**OSBPL11 (Oxysterol-binding protein) in Chlorocebus sabaeus**

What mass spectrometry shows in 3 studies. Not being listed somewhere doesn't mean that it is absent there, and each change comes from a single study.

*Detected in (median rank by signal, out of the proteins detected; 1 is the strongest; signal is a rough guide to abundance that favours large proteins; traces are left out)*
COS-7 cells — no. 2200 of 7900 (1 study)
Vero E6 cells — no. 2200 of 5100 (2 studies, 1200 to 3200)
Vero E6 cells (Chlorocebus sabaeus with Severe acute respiratory syndrome coronavirus 2) — no. 2300 of 5200 (2 studies, 1600 to 3000)